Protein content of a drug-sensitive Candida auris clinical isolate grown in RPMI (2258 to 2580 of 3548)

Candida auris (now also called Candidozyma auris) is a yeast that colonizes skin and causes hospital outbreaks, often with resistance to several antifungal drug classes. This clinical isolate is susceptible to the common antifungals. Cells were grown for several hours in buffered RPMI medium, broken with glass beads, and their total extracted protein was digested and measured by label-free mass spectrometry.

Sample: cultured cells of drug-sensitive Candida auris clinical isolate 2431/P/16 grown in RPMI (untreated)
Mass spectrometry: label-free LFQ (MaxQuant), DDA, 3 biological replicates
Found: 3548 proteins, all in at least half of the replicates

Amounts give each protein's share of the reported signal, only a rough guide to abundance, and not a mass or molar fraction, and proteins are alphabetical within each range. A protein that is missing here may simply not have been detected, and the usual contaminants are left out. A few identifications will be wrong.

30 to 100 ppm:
gene_name	description
B9J08_000037	Mitochondrial presequence protease
B9J08_000111	AAA+ ATPase domain-containing protein
B9J08_000196	Nucleoporin Nup82
B9J08_000272	AP complex subunit sigma
B9J08_000276	Chaperone DnaK
B9J08_000300	Uncharacterized protein
B9J08_000437	Ubiquitin-conjugating enzyme E2 13
B9J08_000454	TPR_REGION domain-containing protein
B9J08_000513	HECT-type E3 ubiquitin transferase
B9J08_000529	Vacuolar protein sorting-associated protein 17
B9J08_000531	COMPASS component SDC1
B9J08_000579	APH domain-containing protein
B9J08_000612	Ribosomal RNA-processing protein 43
B9J08_000659	Mitochondrial chaperone BCS1
B9J08_000729	Serine/threonine-protein kinase SCH9
B9J08_000747	Bola-like protein
B9J08_000822	Uncharacterized protein
B9J08_000879	GRIP domain-containing protein
B9J08_000923	SWR1-complex protein 4
B9J08_000936	LicD/FKTN/FKRP nucleotidyltransferase domain-containing protein
B9J08_000970	CAP-Gly domain-containing protein
B9J08_001077	RRM domain-containing protein
B9J08_001111	IFRD domain-containing protein
B9J08_001200	mRNA stability protein
B9J08_001316	Uncharacterized protein
B9J08_001330	6-hydroxymethyl-7,8-dihydropterin pyrophosphokinase
B9J08_001402	M20_dimer domain-containing protein
B9J08_001438	GAF domain-containing protein
B9J08_001465	Phosphatidic acid phosphatase type 2/haloperoxidase domain-containing protein
B9J08_001649	Protein HIR
B9J08_001676	Uncharacterized protein
B9J08_001977	Protein FMP42
B9J08_001978	Uncharacterized protein
B9J08_002122	Uncharacterized protein
B9J08_002147	Sec1 family protein
B9J08_002213	Cell division cycle protein 123
B9J08_002225	DNA primase large subunit
B9J08_002305	Uncharacterized protein
B9J08_002334	Uncharacterized protein
B9J08_002391	Thioredoxin domain-containing protein
B9J08_002521	DNA topoisomerase 2
B9J08_002534	PlsC domain-containing protein
B9J08_002598	DUF1640 domain-containing protein
B9J08_002697	Uncharacterized protein
B9J08_002745	SURF1-like protein
B9J08_002754	Uncharacterized protein
B9J08_002777	Uncharacterized protein
B9J08_002787	DNA-directed RNA polymerase subunit
B9J08_002792	Protein kinase domain-containing protein
B9J08_002795	Major facilitator superfamily (MFS) profile domain-containing protein
B9J08_003077	Ubiquitin fusion degradation protein 1
B9J08_003144	F-box domain-containing protein
B9J08_003196	tRNA dimethylallyltransferase
B9J08_003312	peptidylprolyl isomerase
B9J08_003412	TBP-associated factor 12
B9J08_003494	Uncharacterized protein
B9J08_003621	Lysophospholipase
B9J08_003640	WD_REPEATS_REGION domain-containing protein
B9J08_003641	tRNA-dihydrouridine(47) synthase
B9J08_003748	RNA helicase
B9J08_003846	Leucine carboxyl methyltransferase 1
B9J08_003936	SANT domain-containing protein
B9J08_003970	AMP-dependent synthetase/ligase domain-containing protein
B9J08_004181	Exoribonuclease phosphorolytic domain-containing protein
B9J08_004197	ribose-phosphate diphosphokinase
B9J08_004256	DUF2470 domain-containing protein
B9J08_004304	PhoD-like phosphatase domain-containing protein
B9J08_004345	FAD/NAD(P)-binding domain-containing protein
B9J08_004360	Serine hydrolase domain-containing protein
B9J08_004399	Protein YIP
B9J08_004411	ENTH domain-containing protein
B9J08_004466	Gamma-glutamyltransferase
B9J08_004480	Protein kinase domain-containing protein
B9J08_004661	Uncharacterized protein
B9J08_004712	PH domain-containing protein
B9J08_004854	Xaa-Pro aminopeptidase P
B9J08_004948	Vacuolar protein sorting-associated protein 27
B9J08_005040	Protein FAF1
B9J08_005069	Ribosomal RNA-processing protein 8
B9J08_005224	CDP-diacylglycerol--inositol 3-phosphatidyltransferase
B9J08_005263	PH domain-containing protein
B9J08_005270	Sec1 family protein
B9J08_005417	Potassium channel tetramerisation-type BTB domain-containing protein
B9J08_005515	DNA polymerase
B9J08_005531	Protein farnesyltransferase/geranylgeranyltransferase type-1 subunit alpha
CLP1	mRNA cleavage and polyadenylation factor CLP1
PAN2	PAN2-PAN3 deadenylation complex catalytic subunit PAN2
SPB1	AdoMet-dependent rRNA methyltransferase SPB1

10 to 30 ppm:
gene_name	protein
ALG14	UDP-N-acetylglucosamine transferase subunit ALG14
B9J08_000022	Uncharacterized protein
B9J08_000097	N2227 domain-containing protein
B9J08_000106	Mitochondrial ATPase complex subunit ATP10
B9J08_000109	Uncharacterized protein
B9J08_000141	Protein phosphatase PP2A regulatory subunit B
B9J08_000156	54S ribosomal protein L31, mitochondrial
B9J08_000183	DUF2183 domain-containing protein
B9J08_000198	Anaphase-promoting complex subunit 4 WD40 domain-containing protein
B9J08_000201	PPR_long domain-containing protein
B9J08_000259	HIG1 domain-containing protein
B9J08_000328	Peptide chain release factor 1
B9J08_000336	Uncharacterized protein
B9J08_000374	SMI1_KNR4 domain-containing protein
B9J08_000400	Dol-P-Man:Man(5)GlcNAc(2)-PP-Dol alpha-1,3-mannosyltransferase
B9J08_000482	Sodium/calcium exchanger membrane region domain-containing protein
B9J08_000524	Non-specific serine/threonine protein kinase
B9J08_000556	Golgi apparatus membrane protein TVP38
B9J08_000560	Cyclin-D1-binding protein 1-like N-terminal domain-containing protein
B9J08_000561	WH1 domain-containing protein
B9J08_000584	Arf-GAP domain-containing protein
B9J08_000588	Ubiquitin-activating enzyme E1-like
B9J08_000680	RING-type E3 ubiquitin transferase
B9J08_000690	DUF2013 domain-containing protein
B9J08_000706	Chromatin modification-related protein EAF1
B9J08_000721	DNA-directed RNA polymerase III subunit RPC5
B9J08_000779	Uncharacterized protein
B9J08_000802	Uncharacterized protein
B9J08_000813	Epsilon-trimethyllysine 2-oxoglutarate dioxygenase
B9J08_000845	CN hydrolase domain-containing protein
B9J08_000847	Protein-serine/threonine kinase
B9J08_000848	Peroxin-13
B9J08_000873	mRNA 3-end-processing protein YTH1
B9J08_000887	DNA helicase
B9J08_000900	Alpha-1,3-glucosyltransferase
B9J08_000903	Aa_trans domain-containing protein
B9J08_000921	Uncharacterized protein
B9J08_000949	2,4-dienoyl-CoA reductase [(3E)-enoyl-CoA-producing]
B9J08_000978	Dolichyl-phosphate beta-glucosyltransferase
B9J08_001001	Small GTP-binding protein
B9J08_001063	Nudix hydrolase domain-containing protein
B9J08_001078	Uncharacterized protein
B9J08_001079	WSC domain-containing protein
B9J08_001160	PRK domain-containing protein
B9J08_001168	Uncharacterized protein
B9J08_001171	PKS_ER domain-containing protein
B9J08_001238	dTMP kinase
B9J08_001239	ApbA_C domain-containing protein
B9J08_001295	Endonuclease
B9J08_001300	Response regulatory domain-containing protein
B9J08_001353	rRNA-processing protein
B9J08_001375	protein-histidine N-methyltransferase
B9J08_001376	Xpo1 domain-containing protein
B9J08_001398	Uncharacterized protein
B9J08_001404	ABC1 atypical kinase-like domain-containing protein
B9J08_001422	Lipoyl synthase, mitochondrial
B9J08_001451	Arginine N-methyltransferase 2
B9J08_001457	F-box domain-containing protein
B9J08_001495	DNA-directed RNA polymerase subunit
B9J08_001502	bVLRF1 domain-containing protein
B9J08_001567	Amino acid permease
B9J08_001597	Protein CMS1
B9J08_001600	Mitochondrial carrier protein
B9J08_001605	Glutamate--cysteine ligase
B9J08_001614	5/3-nucleotidase SurE
B9J08_001615	Peroxin-3
B9J08_001626	Transcription initiation factor TFIID subunit 2
B9J08_001669	Uncharacterized protein
B9J08_001727	Pex24p domain-containing protein
B9J08_001778	DUF4484 domain-containing protein
B9J08_001800	UBX domain-containing protein
B9J08_001810	Stress response protein NST1
B9J08_001837	Ribosome-recycling factor, mitochondrial
B9J08_001873	Glyco_transf_20 domain-containing protein
B9J08_001889	Mitochondrial carrier protein
B9J08_001921	Flavoprotein domain-containing protein
B9J08_001955	Metacaspase-1
B9J08_001994	Geranylgeranyl transferase type-2 subunit alpha
B9J08_002002	20S-pre-rRNA D-site endonuclease NOB1
B9J08_002011	Thiol-specific monooxygenase
B9J08_002016	Mediator of RNA polymerase II transcription subunit 22
B9J08_002081	U3 small nucleolar ribonucleoprotein IMP4
B9J08_002087	Auxin efflux carrier
B9J08_002120	WD_REPEATS_REGION domain-containing protein
B9J08_002133	ABC1 domain-containing protein
B9J08_002184	Ubiquitin carboxyl-terminal hydrolase
B9J08_002192	Nucleoporin
B9J08_002210	Uncharacterized protein
B9J08_002233	Aminopeptidase
B9J08_002254	Transcriptional regulator
B9J08_002325	Endopolyphosphatase
B9J08_002369	RING-type domain-containing protein
B9J08_002380	Protein PBN1
B9J08_002383	Uncharacterized protein
B9J08_002433	Polyprenol reductase
B9J08_002483	RNA helicase
B9J08_002536	Fatty acid hydroxylase domain-containing protein
B9J08_002590	NOT2/NOT3/NOT5 C-terminal domain-containing protein
B9J08_002603	Ubiquitin thioesterase OTU1
B9J08_002611	Non-specific serine/threonine protein kinase
B9J08_002615	Bms1-type G domain-containing protein
B9J08_002619	Methyltransferase type 11 domain-containing protein
B9J08_002635	Uncharacterized protein
B9J08_002672	Serine/threonine-protein phosphatase 2A activator
B9J08_002692	NMO domain-containing protein
B9J08_002693	Large ribosomal subunit protein mL53
B9J08_002706	Uncharacterized protein
B9J08_002723	PH domain-containing protein
B9J08_002750	Bromo domain-containing protein
B9J08_002756	Protein OS-9 homolog
B9J08_002820	Not3 domain-containing protein
B9J08_002829	non-specific serine/threonine protein kinase
B9J08_002877	PH domain-containing protein
B9J08_002905	ATPase expression protein 2, mitochondrial
B9J08_002915	BHLH domain-containing protein
B9J08_002916	Mtf2 domain-containing protein
B9J08_002917	Protein acetyllysine N-acetyltransferase
B9J08_002930	Zn(2)-C6 fungal-type domain-containing protein
B9J08_002975	Uncharacterized protein
B9J08_003014	SRP40_C domain-containing protein
B9J08_003018	Uncharacterized protein
B9J08_003026	Delta(14)-sterol reductase
B9J08_003030	Glu-AdT subunit F
B9J08_003044	TFIIIC_delta domain-containing protein
B9J08_003066	Type 1 phosphatases regulator
B9J08_003083	Aminodeoxychorismate lyase
B9J08_003139	WD_REPEATS_REGION domain-containing protein
B9J08_003153	Pyridoxal phosphate homeostasis protein
B9J08_003173	Uncharacterized protein
B9J08_003174	Uncharacterized protein
B9J08_003176	CS domain-containing protein
B9J08_003206	Uncharacterized protein
B9J08_003251	Glucan 1,3-beta-glucosidase
B9J08_003282	Exonuclease domain-containing protein
B9J08_003303	tRNA(Phe) 7-((3-amino-3-carboxypropyl)-4-demethylwyosine(37)-N(4))-methyltransferase
B9J08_003314	SCP domain-containing protein
B9J08_003346	CTLH domain-containing protein
B9J08_003387	Uncharacterized protein
B9J08_003421	DNA topoisomerase I
B9J08_003431	Bola-like protein
B9J08_003459	Uncharacterized protein
B9J08_003460	ARID domain-containing protein
B9J08_003468	Uncharacterized protein
B9J08_003483	Uncharacterized protein
B9J08_003521	Peptide hydrolase
B9J08_003561	Glycerophosphocholine acyltransferase 1
B9J08_003574	Pre-mRNA-processing factor 19
B9J08_003576	RNA polymerase II subunit A C-terminal domain phosphatase
B9J08_003577	Transcription initiation factor TFIID subunit 8
B9J08_003630	Mediator of RNA polymerase II transcription subunit 1
B9J08_003638	Uncharacterized protein
B9J08_003678	Mitochondrial carrier protein
B9J08_003714	Alpha-1,3/1,6-mannosyltransferase ALG2
B9J08_003738	Hydroxymethylbilane synthase
B9J08_003796	Rab-GAP TBC domain-containing protein
B9J08_003802	Mitochondrial 15S rRNA processing factor CCM1
B9J08_003816	Serine/threonine-protein phosphatase 2A activator
B9J08_003821	Sof1-like protein domain-containing protein
B9J08_003880	DNA replication complex GINS protein PSF2
B9J08_003912	Peptidase A1 domain-containing protein
B9J08_003920	Non-specific serine/threonine protein kinase
B9J08_003982	Succinate dehydrogenase assembly factor 4, mitochondrial
B9J08_004009	Ribonuclease Z
B9J08_004031	Uncharacterized protein
B9J08_004039	RNase III domain-containing protein
B9J08_004080	WD_REPEATS_REGION domain-containing protein
B9J08_004090	Component of oligomeric Golgi complex 2
B9J08_004095	Pantoate--beta-alanine ligase
B9J08_004134	TMF_TATA_bd domain-containing protein
B9J08_004141	Protein YIP
B9J08_004190	WH2 domain-containing protein
B9J08_004201	Trafficking protein particle complex subunit 11 domain-containing protein
B9J08_004216	Rab-GAP TBC domain-containing protein
B9J08_004239	TLC domain-containing protein
B9J08_004245	3beta-hydroxysteroid 3-dehydrogenase
B9J08_004274	Uncharacterized protein
B9J08_004277	Uncharacterized protein
B9J08_004350	Uncharacterized protein
B9J08_004401	Bromo domain-containing protein
B9J08_004486	Large ribosomal subunit protein mL54
B9J08_004494	Cation efflux protein transmembrane domain-containing protein
B9J08_004507	Amine oxidase
B9J08_004520	Uncharacterized protein
B9J08_004534	Uncharacterized protein
B9J08_004540	ATP pyrophosphate-lyase
B9J08_004541	Uncharacterized protein
B9J08_004566	U3 small nucleolar RNA-associated protein 25
B9J08_004669	CBFD_NFYB_HMF domain-containing protein
B9J08_004688	Uncharacterized protein
B9J08_004704	GPN-loop GTPase 2
B9J08_004706	Protoheme IX farnesyltransferase, mitochondrial
B9J08_004708	Altered inheritance of mitochondria protein 24, mitochondrial
B9J08_004727	Uncharacterized protein
B9J08_004729	Uncharacterized protein
B9J08_004731	Protein transport protein SEC23
B9J08_004758	Protein HRI1
B9J08_004782	Cullin family profile domain-containing protein
B9J08_004871	Uncharacterized protein
B9J08_004902	Rho-GAP domain-containing protein
B9J08_004910	TPR_REGION domain-containing protein
B9J08_004925	Rhomboid-type serine protease 2
B9J08_004939	Autophagy_act_C domain-containing protein
B9J08_004972	Uncharacterized protein
B9J08_004976	Methyltransferase type 11 domain-containing protein
B9J08_004983	Exosome complex component CSL4 C-terminal domain-containing protein
B9J08_005031	Utp12 domain-containing protein
B9J08_005064	Uncharacterized protein
B9J08_005066	Uncharacterized protein
B9J08_005086	Phosphoribulokinase/uridine kinase domain-containing protein
B9J08_005095	Golgi SNAP receptor complex member 1
B9J08_005143	Phospholipid/glycerol acyltransferase domain-containing protein
B9J08_005174	Uncharacterized protein
B9J08_005178	Inosine/uridine-preferring nucleoside hydrolase domain-containing protein
B9J08_005196	Vid27 N-terminal domain-containing protein
B9J08_005197	Uncharacterized protein
B9J08_005212	Mediator complex subunit 12
B9J08_005233	Uncharacterized protein
B9J08_005235	TAP42-like protein
B9J08_005250	CYCLIN domain-containing protein
B9J08_005273	Uncharacterized protein
B9J08_005301	WD_REPEATS_REGION domain-containing protein
B9J08_005343	Uncharacterized protein
B9J08_005348	Transmembrane 9 superfamily member
B9J08_005407	HAD phosphatase, family IIIA
B9J08_005408	RING-type E3 ubiquitin transferase
B9J08_005462	DNA replication complex GINS protein PSF1
B9J08_005465	Cytochrome c oxidase assembly protein COX20, mitochondrial
B9J08_005469	Uncharacterized protein
B9J08_005513	Alcohol acetyltransferase
B9J08_005517	Uncharacterized protein
B9J08_005522	Uncharacterized protein
BNA4	Kynurenine 3-monooxygenase
EFM5	Protein-lysine N-methyltransferase EFM5
MED18	Mediator of RNA polymerase II transcription subunit 18
UNG1	Uracil-DNA glycosylase